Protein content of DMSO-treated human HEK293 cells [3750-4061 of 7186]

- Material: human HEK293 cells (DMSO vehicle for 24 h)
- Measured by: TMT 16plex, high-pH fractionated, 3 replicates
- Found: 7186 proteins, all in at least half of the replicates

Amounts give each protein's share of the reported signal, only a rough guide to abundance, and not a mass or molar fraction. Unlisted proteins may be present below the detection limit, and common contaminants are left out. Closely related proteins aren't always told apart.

gene	description	share (ppm)
EIF2B2	Translation initiation factor eIF2B subunit beta	60
MRPS34	Small ribosomal subunit protein mS34	60
ABL1	Tyrosine-protein kinase ABL1	60
NDUFB6	NADH dehydrogenase [ubiquinone] 1 beta subcomplex subunit 6	60
NSA2	Ribosome biogenesis protein NSA2 homolog	60
AK4	Adenylate kinase 4, mitochondrial	59
NUDT19	Acyl-coenzyme A diphosphatase NUDT19	59
CDAN1	Codanin-1	59
PTK2	Focal adhesion kinase 1	59
CLCC1	Chloride channel CLIC-like protein 1	59
PDCD2L	Programmed cell death protein 2-like	59
LSM4	U6 snRNA-associated Sm-like protein LSm4	59
POLR2E	DNA-directed RNA polymerases I, II, and III subunit RPABC1	59
PDZD8	PDZ domain-containing protein 8	59
ATG5	Autophagy protein 5	59
ELP3	Elongator complex protein 3	59
TMED7	Transmembrane emp24 domain-containing protein 7	59
BRD9	Bromodomain-containing protein 9	59
CHURC1-FNTB	Protein farnesyltransferase subunit beta	59
NIPSNAP2	Protein NipSnap homolog 2	59
GDPD1	Lysophospholipase D GDPD1	59
COX7A2L	Cytochrome c oxidase subunit 7A2-like, mitochondrial	59
PI4KB	Phosphatidylinositol 4-kinase beta	59
PVR	Poliovirus receptor	59
PPP2R5E	Serine/threonine-protein phosphatase 2A 56 kDa regulatory subunit epsilon isoform	59
PHF10	PHD finger protein 10	59
BCL10	B-cell lymphoma/leukemia 10	59
SCARB1	Scavenger receptor class B member 1	59
DHRS11	Dehydrogenase/reductase SDR family member 11	59
EFHD1	EF-hand domain-containing protein D1	59
MOCS2	Molybdopterin synthase catalytic subunit	59
RDH14	Retinol dehydrogenase 14	59
ARHGAP18	Rho GTPase-activating protein 18	59
SURF4	Surfeit locus protein 4	58
SPATS2	Spermatogenesis-associated serine-rich protein 2	58
PINX1	PIN2/TERF1-interacting telomerase inhibitor 1	58
ETFDH	Electron transfer flavoprotein-ubiquinone oxidoreductase, mitochondrial	58
SARM1	NAD(+) hydrolase SARM1	58
MRPL13	Large ribosomal subunit protein uL13m	58
TXNDC9	Thioredoxin domain-containing protein 9	58
VAMP8	Vesicle-associated membrane protein 8	58
RAMACL/RAMAC	RNA guanine-N7 methyltransferase-activating subunit-like protein	58
GLTP	Glycolipid transfer protein	58
FOXO3	Forkhead box protein O3	58
H1-1	Histone H1.1	58
OXR1	Oxidation resistance protein 1	58
ZMAT2	Zinc finger matrin-type protein 2	58
KIF20B	Kinesin-like protein KIF20B	58
PARD6B	Partitioning defective 6 homolog beta	58
ZBTB33	Transcriptional regulator Kaiso	58
KATNB1	Katanin p80 WD40 repeat-containing subunit B1	58
BEND3	BEN domain-containing protein 3	58
MBD2	Methyl-CpG-binding domain protein 2	58
NFS1	Cysteine desulfurase	58
ENDOD1	Endonuclease domain-containing 1 protein	58
VPS41	Vacuolar protein sorting-associated protein 41 homolog	57
ARL1	ADP-ribosylation factor-like protein 1	57
OTUD6B	Deubiquitinase OTUD6B	57
MMGT1	ER membrane protein complex subunit 5	57
MIPEP	Mitochondrial intermediate peptidase	57
EXOSC4	Exosome complex component RRP41	57
RBM7	RNA-binding protein 7	57
GMPPA	Mannose-1-phosphate guanylyltransferase regulatory subunit alpha	57
GPCPD1	Glycerophosphocholine phosphodiesterase GPCPD1	57
SNAPC4	snRNA-activating protein complex subunit 4	57
PPP1R9A	Neurabin-1	57
KCTD15	BTB/POZ domain-containing protein KCTD15	57
SENP6	Sentrin-specific protease 6	57
RNF113A	E3 ubiquitin-protein ligase RNF113A	57
TTC33	Tetratricopeptide repeat protein 33	57
ARL6IP4	ADP-ribosylation factor-like protein 6-interacting protein 4	57
LIMK2	LIM domain kinase 2	57
MRTFA	Myocardin-related transcription factor A	57
SLC25A12	Electrogenic aspartate/glutamate antiporter SLC25A12, mitochondrial	57
OSBPL6	Oxysterol-binding protein-related protein 6	57
DNAJC5	DnaJ homolog subfamily C member 5	57
UBE2H	Ubiquitin-conjugating enzyme E2 H	57
ATP6AP2	Renin receptor	57
TOP3B	DNA topoisomerase 3-beta-1	57
SLC30A7	Zinc transporter 7	57
GCDH	Glutaryl-CoA dehydrogenase, mitochondrial	57
TFCP2	Alpha-globin transcription factor CP2	57
YTHDC1	YTH domain-containing protein 1	57
TANGO6	Transport and Golgi organization protein 6 homolog	57
SCFD2	Sec1 family domain-containing protein 2	57
MTMR14	Phosphatidylinositol-3,5-bisphosphate 3-phosphatase MTMR14	57
L2HGDH	L-2-hydroxyglutarate dehydrogenase, mitochondrial	57
ADGRL2	Adhesion G protein-coupled receptor L2	57
BABAM2	BRISC and BRCA1-A complex member 2	57
ELMOD2	ELMO domain-containing protein 2	56
CHMP7	Charged multivesicular body protein 7	56
PHACTR2	Phosphatase and actin regulator 2	56
BCOR	BCL-6 corepressor	56
UBE2E3	Ubiquitin-conjugating enzyme E2 E3	56
RCCD1	RCC1 domain-containing protein 1	56
TBC1D10A	TBC1 domain family member 10A	56
ATF2/ATF7	Cyclic AMP-dependent transcription factor ATF-2	56
NDUFC2/NDUFC2-KCTD14	NADH dehydrogenase [ubiquinone] 1 subunit C2	56
POLB	DNA polymerase beta	56
SCRN3	Secernin-3	56
PITHD1	PITH domain-containing protein 1	56
C1orf52	UPF0690 protein C1orf52	56
NDUFV3	NADH dehydrogenase [ubiquinone] flavoprotein 3, mitochondrial	56
DDX59	Probable ATP-dependent RNA helicase DDX59	56
OFD1	Centriole and centriolar satellite protein OFD1	56
GARRE1	Granule associated Rac and RHOG effector protein 1	56
BRD1	Bromodomain-containing protein 1	56
ADAT3	Probable inactive tRNA-specific adenosine deaminase-like protein 3	56
CLTB	Clathrin light chain B	56
SLC2A1	Solute carrier family 2, facilitated glucose transporter member 1	56
INPP4A	Inositol polyphosphate-4-phosphatase type I A	56
SRFBP1	Serum response factor-binding protein 1	56
BCKDHB	2-oxoisovalerate dehydrogenase subunit beta, mitochondrial	56
WDR7	WD repeat-containing protein 7	56
ARFGEF2	Brefeldin A-inhibited guanine nucleotide-exchange protein 2	56
SECISBP2	Selenocysteine insertion sequence-binding protein 2	56
VPS8	Vacuolar protein sorting-associated protein 8 homolog	56
TCAF1	TRPM8 channel-associated factor 1	56
SCO1	Protein SCO1 homolog, mitochondrial	56
NOL12	Nucleolar protein 12	56
EML1	Echinoderm microtubule-associated protein-like 1	55
TENM3	Teneurin-3	55
FKBP14	Peptidyl-prolyl cis-trans isomerase FKBP14	55
PLEKHA1	Pleckstrin homology domain-containing family A member 1	55
FBXO22	F-box only protein 22	55
PLD3	5'-3' exonuclease PLD3	55
INTS9	Integrator complex subunit 9	55
LNPK	Endoplasmic reticulum junction formation protein lunapark	55
TBC1D17	TBC1 domain family member 17	55
UEVLD	Ubiquitin-conjugating enzyme E2 variant 3	55
LRRFIP2	Leucine-rich repeat flightless-interacting protein 2	55
SPG21	Maspardin	55
EHBP1	EH domain-binding protein 1	55
ZCCHC17	Zinc finger CCHC domain-containing protein 17	55
CASKIN2	Caskin-2	55
FN3KRP	Ketosamine-3-kinase	55
PASK	PAS domain-containing serine/threonine-protein kinase	55
RAPGEF6	Rap guanine nucleotide exchange factor 6	55
FNTA	Protein farnesyltransferase/geranylgeranyltransferase type-1 subunit alpha	55
MRPS18B	Small ribosomal subunit protein mS40	55
SEC61B	Protein transport protein Sec61 subunit beta	55
SUMF2	Inactive C-alpha-formylglycine-generating enzyme 2	55
ZNF24	Zinc finger protein 24	55
HMG20A	High mobility group protein 20A	55
NDUFS4	NADH dehydrogenase [ubiquinone] iron-sulfur protein 4, mitochondrial	55
DDX49	Probable ATP-dependent RNA helicase DDX49	55
ZNF48	Zinc finger protein 48	55
TAF6L	TAF6-like RNA polymerase II p300/CBP-associated factor-associated factor 65 kDa subunit 6L	55
PPP4R3B	Serine/threonine-protein phosphatase 4 regulatory subunit 3B	55
U3KQP1	Asparagine synthetase domain-containing protein 1	55
ARL6IP5	PRA1 family protein 3	55
UGGT2	UDP-glucose:glycoprotein glucosyltransferase 2	55
ANAPC4	Anaphase-promoting complex subunit 4	55
HSPB1	Heat shock protein beta-1	55
TMEM245	Transmembrane protein 245	55
ERLIN1	Erlin-1	55
P3H4	Endoplasmic reticulum protein SC65	55
STX4	Syntaxin-4	55
WDR87	WD repeat-containing protein 87	54
TOMM22	Mitochondrial import receptor subunit TOM22 homolog	54
LZTS2	Leucine zipper putative tumor suppressor 2	54
PGGT1B	Geranylgeranyl transferase type-1 subunit beta	54
NDUFAF7	Protein arginine methyltransferase NDUFAF7, mitochondrial	54
TAF4	Transcription initiation factor TFIID subunit 4	54
APOBEC3B	DNA dC->dU-editing enzyme APOBEC-3B	54
SASS6	Spindle assembly abnormal protein 6 homolog	54
CD55	Complement decay-accelerating factor	54
AGAP3	Arf-GAP with GTPase, ANK repeat and PH domain-containing protein 3	54
ATP5ME	ATP synthase F(0) complex subunit e, mitochondrial	54
NTPCR	Cancer-related nucleoside-triphosphatase	54
TIMM8B	Mitochondrial import inner membrane translocase subunit Tim8 B	54
NAT14	Probable N-acetyltransferase 14	54
NQO2	Ribosyldihydronicotinamide dehydrogenase [quinone]	54
ARAP1	Arf-GAP with Rho-GAP domain, ANK repeat and PH domain-containing protein 1	54
SQSTM1	Sequestosome-1	54
HLA-B	HLA class I histocompatibility antigen, B alpha chain	54
NME7	Nucleoside diphosphate kinase homolog 7	54
RMND5A	E3 ubiquitin-protein transferase RMND5A	54
NUDCD2	NudC domain-containing protein 2	54
ZNF687	Zinc finger protein 687	54
OSGEP	tRNA N6-adenosine threonylcarbamoyltransferase	54
NHERF2	Na(+)/H(+) exchange regulatory cofactor NHE-RF2	54
SLAIN2	SLAIN motif-containing protein 2	54
HAUS4	HAUS augmin-like complex subunit 4	54
WDR55	WD repeat-containing protein 55	54
AARSD1	Alanyl-tRNA editing protein Aarsd1	54
RASA2	Ras GTPase-activating protein 2	54
URGCP	Up-regulator of cell proliferation	53
TEX264	Testis-expressed protein 264	53
CROCC	Rootletin	53
TSPYL1	Testis-specific Y-encoded-like protein 1	53
NSUN6	tRNA (cytosine(72)-C(5))-methyltransferase NSUN6	53
TMEM165	Putative divalent cation/proton antiporter TMEM165	53
NDUFB3	NADH dehydrogenase [ubiquinone] 1 beta subcomplex subunit 3	53
CISD2	CDGSH iron-sulfur domain-containing protein 2	53
RANBP10	Ran-binding protein 10	53
RAI1	Retinoic acid-induced protein 1	53
BARD1	BRCA1-associated RING domain protein 1	53
ENPP4	Bis(5'-adenosyl)-triphosphatase ENPP4	53
ARPP19	cAMP-regulated phosphoprotein 19	53
LSM12	Protein LSM12	53
VPS26B	Vacuolar protein sorting-associated protein 26B	53
PPP3CB	Serine/threonine-protein phosphatase 2B catalytic subunit beta isoform	53
DCLK1	Serine/threonine-protein kinase DCLK1	53
CWF19L2	CWF19-like protein 2	53
SETD1A	Histone-lysine N-methyltransferase SETD1A	53
LARS2	Leucine--tRNA ligase, mitochondrial	53
HINT2	Adenosine 5'-monophosphoramidase HINT2	53
TOR1A	Torsin-1A	53
PLCL2	Inactive phospholipase C-like protein 2	53
FBXL20	F-box/LRR-repeat protein 20	53
UBL4A	Ubiquitin-like protein 4A	53
RNASET2	Ribonuclease T2	53
SCLY	Selenocysteine lyase	53
WDR45B	WD repeat domain phosphoinositide-interacting protein 3	53
DTL	Denticleless protein homolog	53
ERGIC2	Endoplasmic reticulum-Golgi intermediate compartment protein 2	53
L3HYPDH	Trans-3-hydroxy-L-proline dehydratase	53
DYNLT1	Dynein light chain Tctex-type 1	53
AIF1L	Allograft inflammatory factor 1-like	53
RRM2B	Ribonucleoside-diphosphate reductase subunit M2 B	53
TOR1B	Torsin-1B	53
TRA2A	Transformer-2 protein homolog alpha	53
CASC3	Protein CASC3	53
MIEN1	Migration and invasion enhancer 1	53
PCK2	Phosphoenolpyruvate carboxykinase [GTP], mitochondrial	53
RTN4IP1	NAD(P)H oxidoreductase RTN4IP1, mitochondrial	53
ARMCX3	Armadillo repeat-containing X-linked protein 3	53
MTPN	Myotrophin	53
GNAI3	Guanine nucleotide-binding protein G(i) subunit alpha-3	52
SLC25A15	Mitochondrial ornithine transporter 1	52
NDUFB7	NADH dehydrogenase [ubiquinone] 1 beta subcomplex subunit 7	52
UBA52	Ubiquitin-ribosomal protein eL40 fusion protein	52
ULK3	Serine/threonine-protein kinase ULK3	52
AAK1	AP2-associated protein kinase 1	52
UQCC2	Ubiquinol-cytochrome c reductase complex assembly factor 2	52
FRG1	Protein FRG1	52
ATP6AP1	V-type proton ATPase subunit S1	52
EIF1AD	Probable RNA-binding protein EIF1AD	52
CHMP3	Charged multivesicular body protein 3	52
UGT8	2-hydroxyacylsphingosine 1-beta-galactosyltransferase	52
CDK5RAP2	CDK5 regulatory subunit-associated protein 2	52
JMJD6	Bifunctional arginine demethylase and lysyl-hydroxylase JMJD6	52
SH3GL3	Endophilin-A3	52
LIN9	Protein lin-9 homolog	52
CLP1	Polyribonucleotide 5'-hydroxyl-kinase Clp1	52
MASTL	Serine/threonine-protein kinase greatwall	52
COX5A	Cytochrome c oxidase subunit 5A, mitochondrial	52
TAF5	Transcription initiation factor TFIID subunit 5	52
EDIL3	EGF-like repeat and discoidin I-like domain-containing protein 3	52
FAM162A	Protein FAM162A	52
DAGLB	Diacylglycerol lipase-beta	52
SDSL	Serine dehydratase-like	52
ADAM10	Disintegrin and metalloproteinase domain-containing protein 10	52
MRPL4	Large ribosomal subunit protein uL4m	52
MAPK3	Mitogen-activated protein kinase 3	52
SLX9	Ribosome biogenesis protein SLX9 homolog	52
FKBP7	Peptidyl-prolyl cis-trans isomerase FKBP7	52
SMG9	Nonsense-mediated mRNA decay factor SMG9	52
CROT	Peroxisomal carnitine O-octanoyltransferase	52
NARS2	Asparaginyl-tRNA synthetase	52
DMD	Dystrophin	52
NCEH1	Neutral cholesterol ester hydrolase 1	52
NT5C	5'(3')-deoxyribonucleotidase, cytosolic type	52
MAGI3	Membrane-associated guanylate kinase, WW and PDZ domain-containing protein 3	52
PHRF1	PHD and RING finger domain-containing protein 1	52
SCO2	Protein SCO2 homolog, mitochondrial	52
DZIP3	E3 ubiquitin-protein ligase DZIP3	52
AVEN	Cell death regulator Aven	52
MKRN2	E3 ubiquitin-protein ligase makorin-2	52
GTF2H1	General transcription factor IIH subunit 1	52
LONP2	Lon protease homolog 2, peroxisomal	52
NEDD4	E3 ubiquitin-protein ligase NEDD4	52
EEFSEC	Selenocysteine-specific elongation factor	51
HABP4	Intracellular hyaluronan-binding protein 4	51
DGCR8	Microprocessor complex subunit DGCR8	51
NAA30	N-alpha-acetyltransferase 30	51
UCHL3	Ubiquitin carboxyl-terminal hydrolase isozyme L3	51
NDUFA2	NADH dehydrogenase [ubiquinone] 1 alpha subcomplex subunit 2	51
ANKMY2	Ankyrin repeat and MYND domain-containing protein 2	51
DCPS	m7GpppX diphosphatase	51
MAPRE3	Microtubule-associated protein RP/EB family member 3	51
OTUD5	OTU domain-containing protein 5	51
CA8	Carbonic anhydrase-related protein	51
FAM120B	Constitutive coactivator of peroxisome proliferator-activated receptor gamma	51
MYO5B	Unconventional myosin-Vb	51
CCDC137	Coiled-coil domain-containing protein 137	51
TAX1BP1	Tax1-binding protein 1	51
NUBP2	Cytosolic Fe-S cluster assembly factor NUBP2	51
COA5	Cytochrome c oxidase assembly factor 5	51
SLC35A4	SLC35A4 upstream open reading frame protein	51
COBL	Protein cordon-bleu	51
HMCES	Abasic site processing protein HMCES	51
TEFM	Transcription elongation factor, mitochondrial	51
PPP1CC	Serine/threonine-protein phosphatase PP1-gamma catalytic subunit	51
DCP1A	mRNA-decapping enzyme 1A	51
NOA1	Nitric oxide-associated protein 1	51
METTL1	tRNA (guanine-N(7)-)-methyltransferase	51
CNOT4	CCR4-NOT transcription complex subunit 4	51
TAOK2	Serine/threonine-protein kinase TAO2	51
SAR1B	Small COPII coat GTPase SAR1B	51
MEMO1	Protein MEMO1	51
ABLIM3	Actin-binding LIM protein 3	51
NDUFAF3	NADH dehydrogenase [ubiquinone] 1 alpha subcomplex assembly factor 3	51
STX8	Syntaxin-8	51
RFT1	Man(5)GlcNAc(2)-PP-dolichol translocation protein RFT1	51
PAXX	Protein PAXX	51
GOSR1	Golgi SNAP receptor complex member 1	51
PPP1R13L	RelA-associated inhibitor	51
RAB4B	Ras-related protein Rab-4B	51
ADNP2	Activity-dependent neuroprotector homeobox protein 2	51
PTDSS1	Phosphatidylserine synthase 1	51